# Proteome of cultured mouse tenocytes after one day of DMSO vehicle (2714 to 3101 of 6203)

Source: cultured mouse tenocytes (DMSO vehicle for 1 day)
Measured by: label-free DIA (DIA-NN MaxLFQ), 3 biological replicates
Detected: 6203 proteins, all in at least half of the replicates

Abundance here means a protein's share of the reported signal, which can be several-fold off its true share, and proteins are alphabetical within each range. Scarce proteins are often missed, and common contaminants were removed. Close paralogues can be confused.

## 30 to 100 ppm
Gene	Protein id	Protein
Aaas	P58742	Aladin
Abhd4	Q8VD66	(Lyso)-N-acylphosphatidylethanolamine lipase
Abr	Q5SSL4	Active breakpoint cluster region-related protein
Acbd5	Q5XG73	Acyl-CoA-binding domain-containing protein 5
Acot8	P58137	Acyl-coenzyme A thioesterase 8
Acsf2	Q8VCW8	Medium-chain acyl-CoA ligase ACSF2, mitochondrial
Adam10	O35598	Disintegrin and metalloproteinase domain-containing protein 10
Add3	Q9QYB5	Gamma-adducin
Adnp	Q9Z103	Activity-dependent neuroprotector homeobox protein
Agfg1	Q8K2K6	Arf-GAP domain and FG repeat-containing protein 1
Ahr	Q8R4S5	Aryl hydrocarbon receptor
Ahsa2	Q8N9S3	Activator of 90 kDa heat shock protein ATPase homolog 2
Ak3	Q9WTP7	GTP:AMP phosphotransferase AK3, mitochondrial
Aldh3a1	P47739	Aldehyde dehydrogenase, dimeric NADP-preferring
Amfr	Q9R049	E3 ubiquitin-protein ligase AMFR
Anapc1	P53995	Anaphase-promoting complex subunit 1
Aqr	Q8CFQ3	RNA helicase aquarius
Arhgap35	Q91YM2	Rho GTPase-activating protein 35
Arid1b	E9Q4N7	AT-rich interactive domain-containing protein 1B
Aspscr1	Q8VBT9	Tether containing UBX domain for GLUT4
Atp2c1	Q80XR2	Calcium-transporting ATPase type 2C member 1
Atrx	Q61687	Transcriptional regulator ATRX
Axl	Q00993	Tyrosine-protein kinase receptor UFO
Bag1	Q60739	BAG family molecular chaperone regulator 1
Bcar1	Q61140	Breast cancer anti-estrogen resistance protein 1
Bccip	Q9CWI3	BRCA2 and CDKN1A-interacting protein
Bicra	F8VPZ9	BRD4-interacting chromatin-remodeling complex-associated protein
Bphl	Q8R164	Serine hydrolase BPHL
Brd4	Q9ESU6	Bromodomain-containing protein 4
Brd8	Q8R3B7	Bromodomain-containing protein 8
Brix1	Q9DCA5	Ribosome biogenesis protein BRX1 homolog
Bud31	Q6PGH1	Protein BUD31 homolog
Cacna2d1	O08532	Voltage-dependent calcium channel subunit alpha-2/delta-1
Capn5	O08688	Calpain-5
Casp12	O08736	Caspase-12
Cbfb	Q08024	Core-binding factor subunit beta
Cc2d1a	Q8K1A6	Coiled-coil and C2 domain-containing protein 1A
Ccdc22	Q9JIG7	Coiled-coil domain-containing protein 22
Ccdc50	Q810U5	Coiled-coil domain-containing protein 50
Ccdc88a	Q5SNZ0	Girdin
Ccnd1	P25322	G1/S-specific cyclin-D1
Ccs	Q9WU84	Copper chaperone for superoxide dismutase
Cdc40	Q9DC48	Pre-mRNA-processing factor 17
Cdk2	P97377	Cyclin-dependent kinase 2
Cdk4	P30285	Cyclin-dependent kinase 4
Cemip	Q8BI06	Cell migration-inducing and hyaluronan-binding protein
Cep55	Q8BT07	Centrosomal protein of 55 kDa
Cers6	Q8C172	Ceramide synthase 6
Cert1	Q9EQG9	Ceramide transfer protein
Champ1	Q8K327	Chromosome alignment-maintaining phosphoprotein 1
Chlsn	Q9CXL3	Cholesin
Chm	Q9QXG2	Rab proteins geranylgeranyltransferase component A 1
Cip2a	Q8BWY9	Protein CIP2A
Cln5	Q3UMW8	Bis(monoacylglycero)phosphate synthase CLN5
Clpb	Q60649	Mitochondrial disaggregase
Clptm1l	Q8BXA5	Lipid scramblase CLPTM1L
Cmtm3	Q99LJ5	CKLF-like MARVEL transmembrane domain-containing protein 3
Cnp	P16330	2',3'-cyclic-nucleotide 3'-phosphodiesterase
Cog6	Q8R3I3	Conserved oligomeric Golgi complex subunit 6
Cpsf1	Q9EPU4	Cleavage and polyadenylation specificity factor subunit 1
Crabp2	P22935	Cellular retinoic acid-binding protein 2
Creld1	Q91XD7	Protein disulfide isomerase Creld1
Crkl	P47941	Crk-like protein
Cryab	P23927	Alpha-crystallin B chain
Cryzl1	Q921W4	Quinone oxidoreductase-like protein 1
Cstf1	Q99LC2	Cleavage stimulation factor subunit 1
Dcaf7	P61963	DDB1- and CUL4-associated factor 7
Dcun1d5	Q9CXV9	DCN1-like protein 5
Ddx20	Q9JJY4	Probable ATP-dependent RNA helicase DDX20
Ddx52	Q8K301	Probable ATP-dependent RNA helicase DDX52
Ddx56	Q9D0R4	Probable ATP-dependent RNA helicase DDX56
Dennd4c	A6H8H2	DENN domain-containing protein 4C
Dhrs7b	Q99J47	Dehydrogenase/reductase SDR family member 7B
Dimt1	Q9D0D4	Dimethyladenosine transferase
Dip2b	Q3UH60	Disco-interacting protein 2 homolog B
Dlg3	P70175	Disks large homolog 3
Dlgap5	Q8K4R9	Disks large-associated protein 5
Dnaja3	Q99M87	DnaJ homolog subfamily A member 3, mitochondrial
Dnaja4	Q9JMC3	DnaJ homolog subfamily A member 4
Dnajb12	Q9QYI4	DnaJ homolog subfamily B member 12
Dnajc25	A2ALW5	DnaJ homolog subfamily C member 25
Dnajc5	P60904	DnaJ homolog subfamily C member 5
Dock1	Q8BUR4	Dedicator of cytokinesis protein 1
Dock5	B2RY04	Dedicator of cytokinesis protein 5
Dsp	E9Q557	Desmoplakin
Dvl2	Q60838	Segment polarity protein dishevelled homolog DVL-2
Dysf	Q9ESD7	Dysferlin
Eci1	P42125	Enoyl-CoA delta isomerase 1, mitochondrial
Ehbp1l1	Q99MS7	EH domain-binding protein 1-like protein 1
Eif2b5	Q8CHW4	Translation initiation factor eIF2B subunit epsilon
Eif2d	Q61211	Eukaryotic translation initiation factor 2D
Eif4e2	Q8BMB3	Eukaryotic translation initiation factor 4E type 2
Eipr1	Q8K0G5	EARP and GARP complex-interacting protein 1
Elac2	Q80Y81	Zinc phosphodiesterase ELAC protein 2
Elp4	Q9ER73	Elongator complex protein 4
Emc6	Q9CQW0	ER membrane protein complex subunit 6
Eogt	Q8BYW9	EGF domain-specific O-linked N-acetylglucosamine transferase
Eppk1	Q8R0W0	Epiplakin
Eps15	P42567	Epidermal growth factor receptor substrate 15
Erbin	Q80TH2	Erbin
Exoc5	Q3TPX4	Exocyst complex component 5
Exoc7	O35250	Exocyst complex component 7
Exosc8	Q9D753	Exosome complex component RRP43
Exosc9	Q9JHI7	Exosome complex component RRP45
Fam20b	Q8VCS3	Glycosaminoglycan xylosylkinase
Fam234a	Q8C0Z1	Protein FAM234A
Fam91a1	Q3UVG3	Protein FAM91A1
Fam98a	Q3TJZ6	Protein FAM98A
Farp2	Q91VS8	FERM, ARHGEF and pleckstrin domain-containing protein 2
Fat4	Q2PZL6	Protocadherin Fat 4
Fbxo6	Q9QZN4	F-box only protein 6
Fbxw8	Q8BIA4	F-box/WD repeat-containing protein 8
Fcgrt	Q61559	IgG receptor FcRn large subunit p51
Fdxr	Q61578	NADPH:adrenodoxin oxidoreductase, mitochondrial
Fkbp15	Q6P9Q6	FK506-binding protein 15
Fnbp1	Q80TY0	Formin-binding protein 1
Fnbp1l	Q8K012	Formin-binding protein 1-like
Fnta	Q61239	Protein farnesyltransferase/geranylgeranyltransferase type-1 subunit alpha
Foxp1	P58462	Forkhead box protein P1
Frg1	P97376	Protein FRG1
Fzd1	O70421	Frizzled-1
Gabarapl1	Q8R3R8	Gamma-aminobutyric acid receptor-associated protein-like 1
Gabpa	Q00422	GA-binding protein alpha chain
Gale	Q8R059	UDP-glucose 4-epimerase
Gas6	Q61592	Growth arrest-specific protein 6
Git1	Q68FF6	ARF GTPase-activating protein GIT1
Glmp	Q9JHJ3	Glycosylated lysosomal membrane protein
Glt8d1	Q6NSU3	Glycosyltransferase 8 domain-containing protein 1
Gnl3l	Q6PGG6	Guanine nucleotide-binding protein-like 3-like protein
Gnpda2	Q9CRC9	Glucosamine-6-phosphate deaminase 2
Golga1	Q9CW79	Golgin subfamily A member 1
Golga4	Q91VW5	Golgin subfamily A member 4
Gpatch8	A2A6A1	G patch domain-containing protein 8
Gpc6	Q9R087	Glypican-6
Gphn	Q8BUV3	Gephyrin
Gpr107	Q8BUV8	Protein GPR107
Gpsm1	Q6IR34	G-protein-signaling modulator 1
Grb14	Q9JLM9	Growth factor receptor-bound protein 14
Grem2	O88273	Gremlin-2
Grsf1	Q8C5Q4	G-rich sequence factor 1
Grwd1	Q810D6	Glutamate-rich WD repeat-containing protein 1
Gsk3a	Q2NL51	Glycogen synthase kinase-3 alpha
Gstm5	P48774	Glutathione S-transferase Mu 5
Gtpbp1	O08582	GTP-binding protein 1
Hagh	Q99KB8	Hydroxyacylglutathione hydrolase, mitochondrial
Haus3	Q8QZX2	HAUS augmin-like complex subunit 3
Hccs	P53702	Holocytochrome c-type synthase
Herc4	Q6PAV2	Probable E3 ubiquitin-protein ligase HERC4
Hexim1	Q8R409	Protein HEXIM1
Hmgn3	Q9DCB1	High mobility group nucleosome-binding domain-containing protein 3
Hmmr	Q00547	Hyaluronan mediated motility receptor
Impa2	Q91UZ5	Inositol monophosphatase 2
Impdh1	P50096	Inosine-5'-monophosphate dehydrogenase 1
Inpp1	P49442	Inositol polyphosphate 1-phosphatase
Irf2bp2	E9Q1P8	Interferon regulatory factor 2-binding protein 2
Itgb3	O54890	Integrin beta-3
Itpr3	P70227	Inositol 1,4,5-trisphosphate-gated calcium channel ITPR3
Ivns1abp	Q920Q8	Influenza virus NS1A-binding protein homolog
Iws1	Q8C1D8	Protein IWS1 homolog
Jagn1	Q5XKN4	Protein jagunal homolog 1
Kct2	Q8K201	Keratinocyte-associated transmembrane protein 2
Kdm1a	Q6ZQ88	Lysine-specific histone demethylase 1A
Kdm7a	Q3UWM4	Lysine-specific demethylase 7A
Kif11	Q6P9P6	Kinesin-like protein KIF11
Kif14	L0N7N1	Kinesin-like protein KIF14
Kifbp	Q6ZPU9	KIF-binding protein
Kifc1	Q9QWT9	Kinesin-like protein KIFC1
Klhl25	Q8R2P1	Kelch-like protein 25
Lamtor3	O88653	Ragulator complex protein LAMTOR3
Limd2	Q8BGB5	LIM domain-containing protein 2
Lin7c	O88952	Protein lin-7 homolog C
Lss	Q8BLN5	Lanosterol synthase
Ltn1	Q6A009	E3 ubiquitin-protein ligase listerin
Luc7l3	Q5SUF2	Luc7-like protein 3
Lyrm4	Q8K215	LYR motif-containing protein 4
Man1a2	P39098	Mannosyl-oligosaccharide 1,2-alpha-mannosidase IB
Map2k7	Q8CE90	Dual specificity mitogen-activated protein kinase kinase 7
Map3k6	Q9WTR2	Mitogen-activated protein kinase kinase kinase 6
Mapk9	Q9WTU6	Mitogen-activated protein kinase 9
Mark2	Q05512	Serine/threonine-protein kinase MARK2
Mccc1	Q99MR8	Methylcrotonoyl-CoA carboxylase subunit alpha, mitochondrial
Mccc2	Q3ULD5	Methylcrotonoyl-CoA carboxylase beta chain, mitochondrial
Mcfd2	Q8K5B2	Multiple coagulation factor deficiency protein 2 homolog
Mcmbp	Q8R3C0	Mini-chromosome maintenance complex-binding protein
Me2	Q99KE1	NAD-dependent malic enzyme, mitochondrial
Mepce	Q8K3A9	7SK snRNA methylphosphate capping enzyme
Mgat2	Q921V5	Alpha-1,6-mannosyl-glycoprotein 2-beta-N-acetylglucosaminyltransferase
Micall2	Q3TN34	MICAL-like protein 2
Mif	P34884	Macrophage migration inhibitory factor
Mmut	P16332	Methylmalonyl-CoA mutase, mitochondrial
Mob2	Q8VI63	MOB kinase activator 2
Mon2	Q80TL7	Protein MON2 homolog
Mospd2	Q9CWP6	Motile sperm domain-containing protein 2
Mphosph10	Q810V0	U3 small nucleolar ribonucleoprotein protein MPP10
Mpi	Q924M7	Mannose-6-phosphate isomerase
Mrpl1	Q99N96	Large ribosomal subunit protein uL1m
Mrpl15	Q9CPR5	Large ribosomal subunit protein uL15m
Mrpl18	Q9CQL5	Large ribosomal subunit protein uL18m
Mrpl19	Q9D338	Large ribosomal subunit protein bL19m
Mrpl22	Q8BU88	Large ribosomal subunit protein uL22m
Mrpl28	Q9D1B9	Large ribosomal subunit protein bL28m
Mrpl39	Q9JKF7	Large ribosomal subunit protein mL39
Mrpl47	Q8K2Y7	Large ribosomal subunit protein uL29m
Mrps11	Q9DCA2	Small ribosomal subunit protein uS11m
Mrps15	Q9DC71	Small ribosomal subunit protein uS15m
Mrps2	Q924T2	Small ribosomal subunit protein uS2m
Mrps21	P58059	Small ribosomal subunit protein bS21m
Mrps30	Q9D0G0	Large ribosomal subunit protein mL65
Mrps35	Q8BJZ4	Small ribosomal subunit protein mS35
Mrps7	Q80X85	Small ribosomal subunit protein uS7m
Mrps9	Q9D7N3	Small ribosomal subunit protein uS9m
Msrb3	Q8BU85	Methionine-R-sulfoxide reductase B3, mitochondrial
Mtmr6	Q8VE11	Phosphatidylinositol-3,5-bisphosphate 3-phosphatase MTMR6
Mtmr9	Q9Z2D0	Myotubularin-related protein 9
Myo6	Q64331	Unconventional myosin-VI
Naa35	Q6PHQ8	N-alpha-acetyltransferase 35, NatC auxiliary subunit
Naxd	Q9CZ42	ATP-dependent (S)-NAD(P)H-hydrate dehydratase
Ncbp2	Q9CQ49	Nuclear cap-binding protein subunit 2
Ncdn	Q9Z0E0	Neurochondrin
Ndufa13	Q9ERS2	NADH dehydrogenase [ubiquinone] 1 alpha subcomplex subunit 13
Necap2	Q9D1J1	Adaptin ear-binding coat-associated protein 2
Nfkb2	Q9WTK5	Nuclear factor NF-kappa-B p100 subunit
Nip7	Q9CXK8	60S ribosome subunit biogenesis protein NIP7 homolog
Nle1	Q8VEJ4	Notchless protein homolog 1
Nol10	Q5RJG1	Nucleolar protein 10
Nol9	Q3TZX8	Polynucleotide 5'-hydroxyl-kinase NOL9
Nqo2	Q9JI75	Ribosyldihydronicotinamide dehydrogenase [quinone]
Nsa2	Q9CR47	Ribosome biogenesis protein NSA2 homolog
Nt5c	Q9JM14	5'(3')-deoxyribonucleotidase, cytosolic type
Nt5c3b	Q3UFY7	7-methylguanosine phosphate-specific 5'-nucleotidase
Nup160	Q9Z0W3	Nuclear pore complex protein Nup160
Obsl1	D3YYU8	Obscurin-like protein 1
Otud7b	B2RUR8	OTU domain-containing protein 7B
Pacs1	Q8K212	Phosphofurin acidic cluster sorting protein 1
Pak3	Q61036	Serine/threonine-protein kinase PAK 3
Pals2	Q9JLB0	Protein PALS2
Pam	P97467	Peptidyl-glycine alpha-amidating monooxygenase
Papola	Q61183	Poly(A) polymerase alpha
Parg	O88622	Poly(ADP-ribose) glycohydrolase
Parn	Q8VDG3	Poly(A)-specific ribonuclease PARN
Pawr	Q925B0	PRKC apoptosis WT1 regulator protein
Pdpr	Q7TSQ8	Pyruvate dehydrogenase phosphatase regulatory subunit, mitochondrial
Pds5a	Q6A026	Sister chromatid cohesion protein PDS5 homolog A
Pds5b	Q4VA53	Sister chromatid cohesion protein PDS5 homolog B
Pdzd8	B9EJ80	PDZ domain-containing protein 8
Pecr	Q99MZ7	Peroxisomal trans-2-enoyl-CoA reductase
Pi4k2a	Q2TBE6	Phosphatidylinositol 4-kinase type 2-alpha
Pigu	Q8K358	GPI-anchor transamidase component PIGU
Pik3r4	Q8VD65	Phosphoinositide 3-kinase regulatory subunit 4
Pin1	Q9QUR7	Peptidyl-prolyl cis-trans isomerase NIMA-interacting 1
Pkd2	O35245	Polycystin-2
Pla2g15	Q8VEB4	Lysosomal phospholipase A and acyltransferase
Plau	P06869	Urokinase-type plasminogen activator
Plin2	P43883	Perilipin-2
Plk1	Q07832	Serine/threonine-protein kinase PLK1
Plpbp	Q9Z2Y8	Pyridoxal phosphate homeostasis protein
Plscr1	Q9JJ00	Phospholipid scramblase 1
Pnkp	Q9JLV6	Bifunctional polynucleotide phosphatase/kinase
Pofut1	Q91ZW2	GDP-fucose protein O-fucosyltransferase 1
Pom121	Q8K3Z9	Nuclear envelope pore membrane protein POM 121
Ppp1r8	Q8R3G1	Nuclear inhibitor of protein phosphatase 1
Ppp2r1b	Q7TNP2	Serine/threonine-protein phosphatase 2A 65 kDa regulatory subunit A beta isoform
Ppt1	O88531	Palmitoyl-protein thioesterase 1
Prepl	Q8C167	Prolyl endopeptidase-like
Prkci	Q62074	Protein kinase C iota type
Prkra	Q9WTX2	Interferon-inducible double-stranded RNA-dependent protein kinase activator A
Prpf4	Q9DAW6	U4/U6 small nuclear ribonucleoprotein Prp4
Ptbp2	Q91Z31	Polypyrimidine tract-binding protein 2
Ptk2	P34152	Focal adhesion kinase 1
Ptpn9	O35239	Tyrosine-protein phosphatase non-receptor type 9
Ptpra	P18052	Receptor-type tyrosine-protein phosphatase alpha
Ptx3	P48759	Pentraxin-related protein PTX3
Pum2	Q80U58	Pumilio homolog 2
Pus10	Q9D3U0	tRNA pseudouridine synthase Pus10
Pwp2	Q8BU03	Periodic tryptophan protein 2 homolog
Q3TQI7	Q3TQI7	Splicing factor C9orf78 homolog
Rab24	P35290	Ras-related protein Rab-24
Rab32	Q9CZE3	Ras-related protein Rab-32
Rabep1	O35551	Rab GTPase-binding effector protein 1
Rabgef1	Q9JM13	Rab5 GDP/GTP exchange factor
Rabl6	Q5U3K5	Rab-like protein 6
Racgap1	Q9WVM1	Rac GTPase-activating protein 1
Rad21	Q61550	Double-strand-break repair protein rad21 homolog
Ranbp9	P69566	Ran-binding protein 9
Raver1	Q9CW46	Ribonucleoprotein PTB-binding 1
Rbm15	Q0VBL3	RNA-binding protein 15
Rbm22	Q8BHS3	Pre-mRNA-splicing factor RBM22
Rbm26	Q6NZN0	RNA-binding protein 26
Rbm27	Q5SFM8	RNA-binding protein 27
Rbm34	Q8C5L7	RNA-binding protein 34
Rbm5	Q91YE7	RNA-binding protein 5
Rcbtb2	Q99LJ7	RCC1 and BTB domain-containing protein 2
Reep4	Q8K072	Receptor expression-enhancing protein 4
Renbp	P82343	N-acylglucosamine 2-epimerase
Rexo4	Q6PAQ4	RNA exonuclease 4
Rftn1	Q6A0D4	Raftlin
Ric1	Q69ZJ7	Guanine nucleotide exchange factor subunit RIC1
Ric8a	Q3TIR3	Chaperone Ric-8A
Rnf214	Q8BFU3	RING finger protein 214
Rp1	P56716	Oxygen-regulated protein 1
Rps19bp1	Q8C6B9	Active regulator of SIRT1
Rrp1b	Q91YK2	Ribosomal RNA processing protein 1 homolog B
Rrp8	Q9DB85	Ribosomal RNA-processing protein 8
RtcA	Q9D7H3	RNA 3'-terminal phosphate cyclase
Rtf1	A2AQ19	RNA polymerase-associated protein RTF1 homolog
Scarf2	P59222	Scavenger receptor class F member 2
Sdhc	Q9CZB0	Succinate dehydrogenase cytochrome b560 subunit, mitochondrial
Seh1l	Q8R2U0	Nucleoporin SEH1
Sema3c	Q62181	Semaphorin-3C
Septin6	Q9R1T4	Septin-6
Serpinb8	O08800	Serpin B8
Setd7	Q8VHL1	Histone-lysine N-methyltransferase SETD7
Sgpp1	Q9JI99	Sphingosine-1-phosphate phosphatase 1
Sh3glb2	Q8R3V5	Endophilin-B2
Shmt1	P50431	Serine hydroxymethyltransferase, cytosolic
Sin3a	Q60520	Paired amphipathic helix protein Sin3a
Slain2	Q8CI08	SLAIN motif-containing protein 2
Slc12a2	P55012	Solute carrier family 12 member 2
Slc1a5	P51912	Neutral amino acid transporter B(0)
Slc30a7	Q9JKN1	Zinc transporter 7
Slx9	P58468	Ribosome biogenesis protein SLX9 homolog
Smoc2	Q8CD91	SPARC-related modular calcium-binding protein 2
Snta1	Q61234	Alpha-1-syntrophin
Snx17	Q8BVL3	Sorting nexin-17
Spns1	Q8R0G7	Protein spinster homolog 1
Spp1	P10923	Osteopontin
Srp19	Q9D7A6	Signal recognition particle 19 kDa protein
Ssu72	Q9CY97	RNA polymerase II subunit A C-terminal domain phosphatase SSU72
Steep1	Q8VDP2	STING ER exit protein
Stk38	Q91VJ4	Serine/threonine-protein kinase 38
Stn1	Q8K2X3	CST complex subunit STN1
Strip1	Q8C079	Striatin-interacting protein 1
Stx8	O88983	Syntaxin-8
Suox	Q8R086	Sulfite oxidase, mitochondrial
Surf1	P09925	Surfeit locus protein 1
Synj1	Q8CHC4	Synaptojanin-1
Tacc1	Q6Y685	Transforming acidic coiled-coil-containing protein 1
Tars2	Q3UQ84	Threonine--tRNA ligase, mitochondrial
Tbc1d17	Q8BYH7	TBC1 domain family member 17
Tex10	Q3URQ0	Testis-expressed protein 10
Tfam	P40630	Transcription factor A, mitochondrial
Tgfbi	P82198	Transforming growth factor-beta-induced protein ig-h3
Thbs4	Q9Z1T2	Thrombospondin-4
Tia1	P52912	Cytotoxic granule associated RNA binding protein TIA1
Timm23	Q9WTQ8	Mitochondrial import inner membrane translocase subunit Tim23
Tjap1	Q9DCD5	Tight junction-associated protein 1
Tm9sf1	Q9DBU0	Transmembrane 9 superfamily member 1
Tmem115	Q9WUH1	Transmembrane protein 115
Tmem245	B1AZA5	Transmembrane protein 245
Tmem33	Q9CR67	Transmembrane protein 33
Tmem63a	Q91YT8	Mechanosensitive cation channel TMEM63A
Tmem87a	Q8BXN9	Transmembrane protein 87A
Tmem9b	Q9JJR8	Transmembrane protein 9B
Tmf1	B9EKI3	TATA element modulatory factor
Tnfaip8	Q921Z5	Tumor necrosis factor alpha-induced protein 8
Tp53bp1	P70399	TP53-binding protein 1
Tpd52	Q62393	Tumor protein D52
Tram1	Q91V04	Translocating chain-associated membrane protein 1
Trappc2l	Q9JME7	Trafficking protein particle complex subunit 2-like protein
Trmt1l	A2RSY6	tRNA (guanine(27)-N(2))-dimethyltransferase
Tsr1	Q5SWD9	Pre-rRNA-processing protein TSR1 homolog
Tubg1	P83887	Tubulin gamma-1 chain
Uba5	Q8VE47	Ubiquitin-like modifier-activating enzyme 5
Ube2q1	Q7TSS2	Ubiquitin-conjugating enzyme E2 Q1
Ube4a	E9Q735	Ubiquitin conjugation factor E4 A
Ubiad1	Q9DC60	UbiA prenyltransferase domain-containing protein 1
Ubr2	Q6WKZ8	E3 ubiquitin-protein ligase UBR2
Ugt1a6	Q64435	UDP-glucuronosyltransferase 1A6
Unc119b	Q8C4B4	Protein unc-119 homolog B
Utp20	Q5XG71	Small subunit processome component 20 homolog
Utp4	Q8R2N2	U3 small nucleolar RNA-associated protein 4 homolog
Vkorc1l1	Q6TEK5	Vitamin K epoxide reductase complex subunit 1-like protein 1
Vps16	Q920Q4	Vacuolar protein sorting-associated protein 16 homolog
Vps45	P97390	Vacuolar protein sorting-associated protein 45
Wdr26	Q8C6G8	WD repeat-containing protein 26
Wdr46	Q9Z0H1	WD repeat-containing protein 46
Wdr48	Q8BH57	WD repeat-containing protein 48
Wipi1	Q8R3E3	WD repeat domain phosphoinositide-interacting protein 1
Xrcc1	Q60596	DNA repair protein XRCC1
Yipf5	Q9EQQ2	Protein YIPF5
Ylpm1	Q9R0I7	YLP motif-containing protein 1
Ythdf2	Q91YT7	YTH domain-containing family protein 2
Yy1	Q00899	Transcriptional repressor protein YY1
Zc3h11a	Q6NZF1	Zinc finger CCCH domain-containing protein 11A
Zmat2	Q9CPW7	Zinc finger matrin-type protein 2
Znf638	Q61464	Zinc finger protein 638
Zw10	O54692	Centromere/kinetochore protein zw10 homolog
Zzef1	Q5SSH7	Zinc finger ZZ-type and EF-hand domain-containing protein 1